## Sus scrofa MTCL1 (Microtubule crosslinking factor 1)

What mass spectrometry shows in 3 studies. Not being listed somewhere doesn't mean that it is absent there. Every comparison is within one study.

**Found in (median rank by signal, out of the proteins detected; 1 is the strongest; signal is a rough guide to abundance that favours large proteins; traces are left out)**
anterior pituitary cells — rank 1600 of 6400 (1 study)
endometrium — rank 2100 of 5100 (1 study)
pancreatic ductal organoids — rank 4500 of 8300 (1 study)